Proteome of human blastocyst stage embryos (1 to 169 of 5765)

Blastocysts are embryos about five to six days after fertilization, made of an inner cell mass and an outer trophectoderm around a fluid-filled cavity. These human blastocysts came from material discarded after in vitro fertilization and were analysed whole by label-free mass spectrometry.

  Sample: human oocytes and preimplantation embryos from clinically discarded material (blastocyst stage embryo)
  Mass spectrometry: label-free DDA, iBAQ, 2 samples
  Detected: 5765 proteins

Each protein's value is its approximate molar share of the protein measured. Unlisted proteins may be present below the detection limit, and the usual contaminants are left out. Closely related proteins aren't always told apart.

{"Rank": 1, "Gene name": "UCHL1", "Name": "Ubiquitin carboxyl-terminal hydrolase isozyme L1", "Abundance (%)": 6.6, "Seen in": "2/2"}
{"Rank": 2, "Gene name": "RPS27A", "Name": "Ubiquitin-ribosomal protein eS31 fusion protein", "Abundance (%)": 6, "Seen in": "2/2"}
{"Rank": 3, "Gene name": "TCL1A", "Name": "T-cell leukemia/lymphoma protein 1A", "Abundance (%)": 3, "Seen in": "2/2"}
{"Rank": 4, "Gene name": "MVP", "Name": "Major vault protein", "Abundance (%)": 2.6, "Seen in": "2/2"}
{"Rank": 5, "Gene name": "GKAP1", "Name": "G kinase-anchoring protein 1", "Abundance (%)": 2.2, "Seen in": "2/2"}
{"Rank": 6, "Gene name": "PADI6", "Name": "Inactive protein-arginine deiminase type-6", "Abundance (%)": 1.7, "Seen in": "2/2"}
{"Rank": 7, "Gene name": "OOEP", "Name": "Oocyte-expressed protein homolog", "Abundance (%)": 1.7, "Seen in": "2/2"}
{"Rank": 8, "Gene name": "ACTB", "Name": "Actin, cytoplasmic 1", "Abundance (%)": 1.7, "Seen in": "2/2"}
{"Rank": 9, "Gene name": "FTL", "Name": "Ferritin light chain", "Abundance (%)": 1.3, "Seen in": "2/2"}
{"Rank": 10, "Gene name": "H3-3A/H3-4/H3-5", "Name": "Histone H3.3", "Abundance (%)": 1.1, "Seen in": "2/2"}
{"Rank": 11, "Gene name": "HLA-DOA", "Name": "HLA class II histocompatibility antigen, DO alpha chain", "Abundance (%)": 1.1, "Seen in": "2/2"}
{"Rank": 12, "Gene name": "H2BC14/H2BC13/H2BC15/…", "Name": "Histone H2B type 1-M", "Abundance (%)": 1.1, "Seen in": "2/2"}
{"Rank": 13, "Gene name": "MBLAC2", "Name": "Acyl-coenzyme A thioesterase MBLAC2", "Abundance (%)": 0.93, "Seen in": "2/2"}
{"Rank": 14, "Gene name": "HSP90AA1", "Name": "Heat shock protein HSP 90-alpha", "Abundance (%)": 0.87, "Seen in": "2/2"}
{"Rank": 15, "Gene name": "PTMA", "Name": "Prothymosin alpha", "Abundance (%)": 0.84, "Seen in": "2/2"}
{"Rank": 16, "Gene name": "H4C1", "Name": "Histone H4", "Abundance (%)": 0.82, "Seen in": "2/2"}
{"Rank": 17, "Gene name": "DCTN3", "Name": "Dynactin subunit 3", "Abundance (%)": 0.81, "Seen in": "2/2"}
{"Rank": 18, "Gene name": "HSPE1", "Name": "10 kDa heat shock protein, mitochondrial", "Abundance (%)": 0.8, "Seen in": "2/2"}
{"Rank": 19, "Gene name": "EEF1A1/EEF1A1P5", "Name": "Elongation factor 1-alpha 1", "Abundance (%)": 0.79, "Seen in": "2/2"}
{"Rank": 20, "Gene name": "HSPD1", "Name": "60 kDa heat shock protein, mitochondrial", "Abundance (%)": 0.79, "Seen in": "2/2"}
{"Rank": 21, "Gene name": "TLE6", "Name": "Transducin-like enhancer protein 6", "Abundance (%)": 0.75, "Seen in": "2/2"}
{"Rank": 22, "Gene name": "TUBA1B", "Name": "Tubulin alpha-1B chain", "Abundance (%)": 0.74, "Seen in": "2/2"}
{"Rank": 23, "Gene name": "HSPA5", "Name": "Endoplasmic reticulum chaperone BiP", "Abundance (%)": 0.74, "Seen in": "2/2"}
{"Rank": 24, "Gene name": "PPIA", "Name": "Peptidyl-prolyl cis-trans isomerase A", "Abundance (%)": 0.72, "Seen in": "2/2"}
{"Rank": 25, "Gene name": "ARG2", "Name": "Arginase-2, mitochondrial", "Abundance (%)": 0.68, "Seen in": "2/2"}
{"Rank": 26, "Gene name": "PRDX1", "Name": "Peroxiredoxin-1", "Abundance (%)": 0.68, "Seen in": "2/2"}
{"Rank": 27, "Gene name": "HSPA8", "Name": "Heat shock cognate 71 kDa protein", "Abundance (%)": 0.68, "Seen in": "2/2"}
{"Rank": 28, "Gene name": "AKR1B1", "Name": "Aldo-keto reductase family 1 member B1", "Abundance (%)": 0.67, "Seen in": "2/2"}
{"Rank": 29, "Gene name": "NLRP5", "Name": "NACHT, LRR and PYD domains-containing protein 5", "Abundance (%)": 0.67, "Seen in": "2/2"}
{"Rank": 30, "Gene name": "TMSB4X", "Name": "Thymosin beta-4", "Abundance (%)": 0.61, "Seen in": "2/2"}
{"Rank": 31, "Gene name": "RPLP2", "Name": "Large ribosomal subunit protein P2", "Abundance (%)": 0.6, "Seen in": "2/2"}
{"Rank": 32, "Gene name": "PFN1", "Name": "Profilin-1", "Abundance (%)": 0.59, "Seen in": "2/2"}
{"Rank": 33, "Gene name": "NLRP2", "Name": "NACHT, LRR and PYD domains-containing protein 2", "Abundance (%)": 0.57, "Seen in": "2/2"}
{"Rank": 34, "Gene name": "HSP90B1", "Name": "Endoplasmin", "Abundance (%)": 0.51, "Seen in": "2/2"}
{"Rank": 35, "Gene name": "H2AC14/H2AC12/H2AC11/…", "Name": "Histone H2A type 1-J", "Abundance (%)": 0.51, "Seen in": "2/2"}
{"Rank": 36, "Gene name": "NLRP7", "Name": "NACHT, LRR and PYD domains-containing protein 7", "Abundance (%)": 0.51, "Seen in": "2/2"}
{"Rank": 37, "Gene name": "C1QBP", "Name": "Complement component 1 Q subcomponent-binding protein, mitochondrial", "Abundance (%)": 0.5, "Seen in": "2/2"}
{"Rank": 38, "Gene name": "CFL1", "Name": "Cofilin-1", "Abundance (%)": 0.46, "Seen in": "2/2"}
{"Rank": 39, "Gene name": "NENF", "Name": "Neudesin", "Abundance (%)": 0.45, "Seen in": "2/2"}
{"Rank": 40, "Gene name": "SOD1", "Name": "Superoxide dismutase [Cu-Zn]", "Abundance (%)": 0.44, "Seen in": "2/2"}
{"Rank": 41, "Gene name": "PDIA3", "Name": "Protein disulfide-isomerase A3", "Abundance (%)": 0.44, "Seen in": "2/2"}
{"Rank": 42, "Gene name": "CEP112", "Name": "Centrosomal protein of 112 kDa", "Abundance (%)": 0.41, "Seen in": "2/2"}
{"Rank": 43, "Gene name": "DLST", "Name": "Dihydrolipoyllysine-residue succinyltransferase component of 2-oxoglutarate dehydrogenase complex, mitochondrial", "Abundance (%)": 0.41, "Seen in": "2/2"}
{"Rank": 44, "Gene name": "CALR", "Name": "Calreticulin", "Abundance (%)": 0.41, "Seen in": "2/2"}
{"Rank": 45, "Gene name": "GLRX", "Name": "Glutaredoxin-1", "Abundance (%)": 0.37, "Seen in": "2/2"}
{"Rank": 46, "Gene name": "ENO1", "Name": "Alpha-enolase", "Abundance (%)": 0.36, "Seen in": "2/2"}
{"Rank": 47, "Gene name": "ARHGDIA", "Name": "Rho GDP-dissociation inhibitor 1", "Abundance (%)": 0.35, "Seen in": "2/2"}
{"Rank": 48, "Gene name": "CALM3/CALM2/CALM1", "Name": "Calmodulin-3", "Abundance (%)": 0.34, "Seen in": "2/2"}
{"Rank": 49, "Gene name": "NPM1", "Name": "Nucleophosmin", "Abundance (%)": 0.33, "Seen in": "2/2"}
{"Rank": 50, "Gene name": "CRYM", "Name": "Ketimine reductase mu-crystallin", "Abundance (%)": 0.32, "Seen in": "2/2"}
{"Rank": 51, "Gene name": "CRYZ", "Name": "Quinone oxidoreductase", "Abundance (%)": 0.32, "Seen in": "2/2"}
{"Rank": 52, "Gene name": "PARK7", "Name": "Parkinson disease protein 7", "Abundance (%)": 0.31, "Seen in": "2/2"}
{"Rank": 53, "Gene name": "MIB1", "Name": "E3 ubiquitin-protein ligase MIB1", "Abundance (%)": 0.3, "Seen in": "2/2"}
{"Rank": 54, "Gene name": "YWHAE", "Name": "14-3-3 protein epsilon", "Abundance (%)": 0.29, "Seen in": "2/2"}
{"Rank": 55, "Gene name": "PKM", "Name": "Pyruvate kinase PKM", "Abundance (%)": 0.29, "Seen in": "2/2"}
{"Rank": 56, "Gene name": "LGALS1", "Name": "Galectin-1", "Abundance (%)": 0.29, "Seen in": "2/2"}
{"Rank": 57, "Gene name": "EIF5A/EIF5AL1/EIF5A2", "Name": "Eukaryotic translation initiation factor 5A-1", "Abundance (%)": 0.29, "Seen in": "2/2"}
{"Rank": 58, "Gene name": "FABP5", "Name": "Fatty acid-binding protein 5", "Abundance (%)": 0.28, "Seen in": "2/2"}
{"Rank": 59, "Gene name": "NLRP9", "Name": "NACHT, LRR and PYD domains-containing protein 9", "Abundance (%)": 0.28, "Seen in": "2/2"}
{"Rank": 60, "Gene name": "GAPDH", "Name": "Glyceraldehyde-3-phosphate dehydrogenase", "Abundance (%)": 0.28, "Seen in": "2/2"}
{"Rank": 61, "Gene name": "SET/SETSIP", "Name": "Protein SET", "Abundance (%)": 0.27, "Seen in": "2/2"}
{"Rank": 62, "Gene name": "TUBB4B", "Name": "Tubulin beta-4B chain", "Abundance (%)": 0.27, "Seen in": "2/2"}
{"Rank": 63, "Gene name": "NLRP13", "Name": "NACHT, LRR and PYD domains-containing protein 13", "Abundance (%)": 0.26, "Seen in": "2/2"}
{"Rank": 64, "Gene name": "PDIA4", "Name": "Protein disulfide-isomerase A4", "Abundance (%)": 0.26, "Seen in": "2/2"}
{"Rank": 65, "Gene name": "HINT1", "Name": "Adenosine 5'-monophosphoramidase HINT1", "Abundance (%)": 0.25, "Seen in": "2/2"}
{"Rank": 66, "Gene name": "LDHAL6A", "Name": "L-lactate dehydrogenase A-like 6A", "Abundance (%)": 0.24, "Seen in": "2/2"}
{"Rank": 67, "Gene name": "NLRP11", "Name": "NACHT, LRR and PYD domains-containing protein 11", "Abundance (%)": 0.24, "Seen in": "2/2"}
{"Rank": 68, "Gene name": "SMS", "Name": "Spermine synthase", "Abundance (%)": 0.24, "Seen in": "2/2"}
{"Rank": 69, "Gene name": "TXNDC17", "Name": "Thioredoxin domain-containing protein 17", "Abundance (%)": 0.24, "Seen in": "2/2"}
{"Rank": 70, "Gene name": "ATP5F1B", "Name": "ATP synthase F(1) complex subunit beta, mitochondrial", "Abundance (%)": 0.23, "Seen in": "2/2"}
{"Rank": 71, "Gene name": "RAN", "Name": "GTP-binding nuclear protein Ran", "Abundance (%)": 0.22, "Seen in": "2/2"}
{"Rank": 72, "Gene name": "RPL9", "Name": "Large ribosomal subunit protein uL6", "Abundance (%)": 0.22, "Seen in": "2/2"}
{"Rank": 73, "Gene name": "UBE2D3/UBE2D2", "Name": "Ubiquitin-conjugating enzyme E2 D3", "Abundance (%)": 0.22, "Seen in": "2/2"}
{"Rank": 74, "Gene name": "KRT8", "Name": "Keratin, type II cytoskeletal 8", "Abundance (%)": 0.21, "Seen in": "2/2"}
{"Rank": 75, "Gene name": "YBX1", "Name": "Y-box-binding protein 1", "Abundance (%)": 0.21, "Seen in": "2/2"}
{"Rank": 76, "Gene name": "EIF1", "Name": "Eukaryotic translation initiation factor 1", "Abundance (%)": 0.21, "Seen in": "2/2"}
{"Rank": 77, "Gene name": "TPI1", "Name": "Triosephosphate isomerase", "Abundance (%)": 0.21, "Seen in": "2/2"}
{"Rank": 78, "Gene name": "FH", "Name": "Fumarate hydratase, mitochondrial", "Abundance (%)": 0.21, "Seen in": "2/2"}
{"Rank": 79, "Gene name": "YWHAZ", "Name": "14-3-3 protein zeta/delta", "Abundance (%)": 0.21, "Seen in": "2/2"}
{"Rank": 80, "Gene name": "PEBP1", "Name": "Phosphatidylethanolamine-binding protein 1", "Abundance (%)": 0.2, "Seen in": "2/2"}
{"Rank": 81, "Gene name": "HSPA9", "Name": "Stress-70 protein, mitochondrial", "Abundance (%)": 0.2, "Seen in": "2/2"}
{"Rank": 82, "Gene name": "RBM3", "Name": "RNA-binding protein 3", "Abundance (%)": 0.2, "Seen in": "1/2"}
{"Rank": 83, "Gene name": "RPS28", "Name": "Small ribosomal subunit protein eS28", "Abundance (%)": 0.2, "Seen in": "2/2"}
{"Rank": 84, "Gene name": "FERMT2", "Name": "Fermitin family homolog 2", "Abundance (%)": 0.19, "Seen in": "2/2"}
{"Rank": 85, "Gene name": "BPGM", "Name": "Bisphosphoglycerate mutase", "Abundance (%)": 0.19, "Seen in": "2/2"}
{"Rank": 86, "Gene name": "AIDA", "Name": "Axin interactor, dorsalization-associated protein", "Abundance (%)": 0.19, "Seen in": "2/2"}
{"Rank": 87, "Gene name": "HSP90AB1", "Name": "Heat shock protein HSP 90-beta", "Abundance (%)": 0.19, "Seen in": "2/2"}
{"Rank": 88, "Gene name": "SOD2", "Name": "Superoxide dismutase [Mn], mitochondrial", "Abundance (%)": 0.19, "Seen in": "2/2"}
{"Rank": 89, "Gene name": "HSPB1", "Name": "Heat shock protein beta-1", "Abundance (%)": 0.19, "Seen in": "2/2"}
{"Rank": 90, "Gene name": "RPS7", "Name": "Small ribosomal subunit protein eS7", "Abundance (%)": 0.19, "Seen in": "2/2"}
{"Rank": 91, "Gene name": "NME2", "Name": "Nucleoside diphosphate kinase B", "Abundance (%)": 0.19, "Seen in": "2/2"}
{"Rank": 92, "Gene name": "PPIB", "Name": "Peptidyl-prolyl cis-trans isomerase B", "Abundance (%)": 0.18, "Seen in": "2/2"}
{"Rank": 93, "Gene name": "PGD", "Name": "6-phosphogluconate dehydrogenase, decarboxylating", "Abundance (%)": 0.18, "Seen in": "2/2"}
{"Rank": 94, "Gene name": "TUBB8", "Name": "Tubulin beta-8 chain", "Abundance (%)": 0.18, "Seen in": "2/2"}
{"Rank": 95, "Gene name": "PDIA6", "Name": "Protein disulfide-isomerase A6", "Abundance (%)": 0.18, "Seen in": "2/2"}
{"Rank": 96, "Gene name": "TPT1", "Name": "Translationally-controlled tumor protein", "Abundance (%)": 0.18, "Seen in": "2/2"}
{"Rank": 97, "Gene name": "KRT18", "Name": "Keratin, type I cytoskeletal 18", "Abundance (%)": 0.18, "Seen in": "2/2"}
{"Rank": 98, "Gene name": "HNRNPH3", "Name": "Heterogeneous nuclear ribonucleoprotein H3", "Abundance (%)": 0.17, "Seen in": "2/2"}
{"Rank": 99, "Gene name": "METTL16", "Name": "RNA N(6)-adenosine-methyltransferase METTL16", "Abundance (%)": 0.17, "Seen in": "2/2"}
{"Rank": 100, "Gene name": "GDAP1", "Name": "Ganglioside-induced differentiation-associated protein 1", "Abundance (%)": 0.17, "Seen in": "2/2"}
{"Rank": 101, "Gene name": "GSTP1", "Name": "Glutathione S-transferase P", "Abundance (%)": 0.17, "Seen in": "2/2"}
{"Rank": 102, "Gene name": "RPL12", "Name": "Large ribosomal subunit protein uL11", "Abundance (%)": 0.17, "Seen in": "2/2"}
{"Rank": 103, "Gene name": "OAT", "Name": "Ornithine aminotransferase, mitochondrial", "Abundance (%)": 0.16, "Seen in": "2/2"}
{"Rank": 104, "Gene name": "RPS5", "Name": "Small ribosomal subunit protein uS7", "Abundance (%)": 0.16, "Seen in": "2/2"}
{"Rank": 105, "Gene name": "CDK1", "Name": "Cyclin-dependent kinase 1", "Abundance (%)": 0.16, "Seen in": "2/2"}
{"Rank": 106, "Gene name": "PGK1", "Name": "Phosphoglycerate kinase 1", "Abundance (%)": 0.16, "Seen in": "2/2"}
{"Rank": 107, "Gene name": "GOT2", "Name": "Aspartate aminotransferase, mitochondrial", "Abundance (%)": 0.16, "Seen in": "2/2"}
{"Rank": 108, "Gene name": "ATP5F1A", "Name": "ATP synthase F(1) complex subunit alpha, mitochondrial", "Abundance (%)": 0.16, "Seen in": "2/2"}
{"Rank": 109, "Gene name": "ABCF3", "Name": "ATP-binding cassette sub-family F member 3", "Abundance (%)": 0.16, "Seen in": "2/2"}
{"Rank": 110, "Gene name": "LDHA", "Name": "L-lactate dehydrogenase A chain", "Abundance (%)": 0.15, "Seen in": "2/2"}
{"Rank": 111, "Gene name": "RPS14", "Name": "Small ribosomal subunit protein uS11", "Abundance (%)": 0.15, "Seen in": "2/2"}
{"Rank": 112, "Gene name": "NLRP4", "Name": "NACHT, LRR and PYD domains-containing protein 4", "Abundance (%)": 0.15, "Seen in": "2/2"}
{"Rank": 113, "Gene name": "RPL7A", "Name": "Large ribosomal subunit protein eL8", "Abundance (%)": 0.15, "Seen in": "2/2"}
{"Rank": 114, "Gene name": "PRDX3", "Name": "Thioredoxin-dependent peroxide reductase, mitochondrial", "Abundance (%)": 0.15, "Seen in": "2/2"}
{"Rank": 115, "Gene name": "RPS20", "Name": "Small ribosomal subunit protein uS10", "Abundance (%)": 0.15, "Seen in": "2/2"}
{"Rank": 116, "Gene name": "GXYLT1", "Name": "Glucoside xylosyltransferase 1", "Abundance (%)": 0.14, "Seen in": "2/2"}
{"Rank": 117, "Gene name": "ACAT1", "Name": "Acetyl-CoA acetyltransferase, mitochondrial", "Abundance (%)": 0.14, "Seen in": "2/2"}
{"Rank": 118, "Gene name": "PDCD5", "Name": "Programmed cell death protein 5", "Abundance (%)": 0.14, "Seen in": "2/2"}
{"Rank": 119, "Gene name": "GPX1", "Name": "Glutathione peroxidase 1", "Abundance (%)": 0.14, "Seen in": "2/2"}
{"Rank": 120, "Gene name": "RPL18", "Name": "Large ribosomal subunit protein eL18", "Abundance (%)": 0.13, "Seen in": "2/2"}
{"Rank": 121, "Gene name": "HNRNPA1", "Name": "Heterogeneous nuclear ribonucleoprotein A1", "Abundance (%)": 0.13, "Seen in": "2/2"}
{"Rank": 122, "Gene name": "CBX3", "Name": "Chromobox protein homolog 3", "Abundance (%)": 0.13, "Seen in": "2/2"}
{"Rank": 123, "Gene name": "TXN", "Name": "Thioredoxin", "Abundance (%)": 0.13, "Seen in": "2/2"}
{"Rank": 124, "Gene name": "CCT2", "Name": "T-complex protein 1 subunit beta", "Abundance (%)": 0.13, "Seen in": "2/2"}
{"Rank": 125, "Gene name": "NCL", "Name": "Nucleolin", "Abundance (%)": 0.13, "Seen in": "2/2"}
{"Rank": 126, "Gene name": "BASP1", "Name": "Brain acid soluble protein 1", "Abundance (%)": 0.13, "Seen in": "2/2"}
{"Rank": 127, "Gene name": "CKB", "Name": "Creatine kinase B-type", "Abundance (%)": 0.12, "Seen in": "2/2"}
{"Rank": 128, "Gene name": "ACTC1", "Name": "Actin, alpha cardiac muscle 1", "Abundance (%)": 0.12, "Seen in": "2/2"}
{"Rank": 129, "Gene name": "YWHAQ", "Name": "14-3-3 protein theta", "Abundance (%)": 0.12, "Seen in": "2/2"}
{"Rank": 130, "Gene name": "GPI", "Name": "Glucose-6-phosphate isomerase", "Abundance (%)": 0.12, "Seen in": "2/2"}
{"Rank": 131, "Gene name": "RPS8", "Name": "Small ribosomal subunit protein eS8", "Abundance (%)": 0.12, "Seen in": "2/2"}
{"Rank": 132, "Gene name": "ANXA2/ANXA2P2", "Name": "Annexin A2", "Abundance (%)": 0.12, "Seen in": "2/2"}
{"Rank": 133, "Gene name": "RHOBTB3", "Name": "Rho-related BTB domain-containing protein 3", "Abundance (%)": 0.12, "Seen in": "2/2"}
{"Rank": 134, "Gene name": "KHDC1L", "Name": "KHDC1-like protein", "Abundance (%)": 0.12, "Seen in": "2/2"}
{"Rank": 135, "Gene name": "LDHB", "Name": "L-lactate dehydrogenase B chain", "Abundance (%)": 0.12, "Seen in": "2/2"}
{"Rank": 136, "Gene name": "DYNLL1/DYNLL2", "Name": "Dynein light chain 1, cytoplasmic", "Abundance (%)": 0.12, "Seen in": "2/2"}
{"Rank": 137, "Gene name": "NPM2", "Name": "Nucleoplasmin-2", "Abundance (%)": 0.12, "Seen in": "2/2"}
{"Rank": 138, "Gene name": "HNRNPK", "Name": "Heterogeneous nuclear ribonucleoprotein K", "Abundance (%)": 0.12, "Seen in": "2/2"}
{"Rank": 139, "Gene name": "GRHPR", "Name": "Glyoxylate reductase/hydroxypyruvate reductase", "Abundance (%)": 0.12, "Seen in": "2/2"}
{"Rank": 140, "Gene name": "GYG1", "Name": "Glycogenin-1", "Abundance (%)": 0.11, "Seen in": "2/2"}
{"Rank": 141, "Gene name": "SLC25A5", "Name": "ADP/ATP translocase 2", "Abundance (%)": 0.11, "Seen in": "2/2"}
{"Rank": 142, "Gene name": "RPSA", "Name": "Small ribosomal subunit protein uS2", "Abundance (%)": 0.11, "Seen in": "2/2"}
{"Rank": 143, "Gene name": "MDH1", "Name": "Malate dehydrogenase, cytoplasmic", "Abundance (%)": 0.11, "Seen in": "2/2"}
{"Rank": 144, "Gene name": "PGAM1", "Name": "Phosphoglycerate mutase 1", "Abundance (%)": 0.11, "Seen in": "2/2"}
{"Rank": 145, "Gene name": "EEF2", "Name": "Elongation factor 2", "Abundance (%)": 0.11, "Seen in": "2/2"}
{"Rank": 146, "Gene name": "EZR", "Name": "Ezrin", "Abundance (%)": 0.11, "Seen in": "2/2"}
{"Rank": 147, "Gene name": "RPS29", "Name": "Small ribosomal subunit protein uS14", "Abundance (%)": 0.11, "Seen in": "2/2"}
{"Rank": 148, "Gene name": "RPLP0/RPLP0P6", "Name": "Large ribosomal subunit protein uL10", "Abundance (%)": 0.11, "Seen in": "2/2"}
{"Rank": 149, "Gene name": "HNRNPC/HNRNPCL4/HNRNPCL1/…", "Name": "Heterogeneous nuclear ribonucleoproteins C1/C2", "Abundance (%)": 0.1, "Seen in": "2/2"}
{"Rank": 150, "Gene name": "RPS17", "Name": "Small ribosomal subunit protein eS17", "Abundance (%)": 0.1, "Seen in": "2/2"}
{"Rank": 151, "Gene name": "RPL30", "Name": "Large ribosomal subunit protein eL30", "Abundance (%)": 0.1, "Seen in": "2/2"}
{"Rank": 152, "Gene name": "STOML2", "Name": "Stomatin-like protein 2, mitochondrial", "Abundance (%)": 0.1, "Seen in": "2/2"}
{"Rank": 153, "Gene name": "SRSF3", "Name": "Serine/arginine-rich splicing factor 3", "Abundance (%)": 0.1, "Seen in": "2/2"}
{"Rank": 154, "Gene name": "RPS11", "Name": "Small ribosomal subunit protein uS17", "Abundance (%)": 0.1, "Seen in": "2/2"}
{"Rank": 155, "Gene name": "CDK5", "Name": "Cyclin-dependent kinase 5", "Abundance (%)": 0.1, "Seen in": "2/2"}
{"Rank": 156, "Gene name": "EIF4A1", "Name": "Eukaryotic initiation factor 4A-I", "Abundance (%)": 0.099, "Seen in": "2/2"}
{"Rank": 157, "Gene name": "NACA", "Name": "Nascent polypeptide-associated complex subunit alpha", "Abundance (%)": 0.099, "Seen in": "2/2"}
{"Rank": 158, "Gene name": "RPL29", "Name": "Large ribosomal subunit protein eL29", "Abundance (%)": 0.098, "Seen in": "2/2"}
{"Rank": 159, "Gene name": "RPS12", "Name": "Small ribosomal subunit protein eS12", "Abundance (%)": 0.098, "Seen in": "2/2"}
{"Rank": 160, "Gene name": "VDAC2", "Name": "Non-selective voltage-gated ion channel VDAC2", "Abundance (%)": 0.098, "Seen in": "2/2"}
{"Rank": 161, "Gene name": "CCT6A", "Name": "T-complex protein 1 subunit zeta", "Abundance (%)": 0.098, "Seen in": "2/2"}
{"Rank": 162, "Gene name": "TOMM20", "Name": "Mitochondrial import receptor subunit TOM20 homolog", "Abundance (%)": 0.098, "Seen in": "2/2"}
{"Rank": 163, "Gene name": "RPL4", "Name": "Large ribosomal subunit protein uL4", "Abundance (%)": 0.097, "Seen in": "2/2"}
{"Rank": 164, "Gene name": "MDH2", "Name": "Malate dehydrogenase, mitochondrial", "Abundance (%)": 0.097, "Seen in": "2/2"}
{"Rank": 165, "Gene name": "YWHAB", "Name": "14-3-3 protein beta/alpha", "Abundance (%)": 0.097, "Seen in": "2/2"}
{"Rank": 166, "Gene name": "HNRNPA2B1", "Name": "Heterogeneous nuclear ribonucleoproteins A2/B1", "Abundance (%)": 0.096, "Seen in": "2/2"}
{"Rank": 167, "Gene name": "HMGB1/HMGB1P1", "Name": "High mobility group protein B1", "Abundance (%)": 0.096, "Seen in": "2/2"}
{"Rank": 168, "Gene name": "IDH3A", "Name": "Isocitrate dehydrogenase [NAD] subunit alpha, mitochondrial", "Abundance (%)": 0.095, "Seen in": "2/2"}
{"Rank": 169, "Gene name": "GDI2", "Name": "Rab GDP dissociation inhibitor beta", "Abundance (%)": 0.095, "Seen in": "2/2"}

Oocyte-derived proteins such as UCHL1, TCL1A, PADI6, OOEP and TLE6 remain among the most abundant, showing how long maternal stores persist. Core histones, including H3.3, H2B, H4 and H2A, are prominent, in keeping with the many rounds of cell division and chromatin assembly by this stage. Discarded blastocysts may be of lower quality than those chosen for transfer.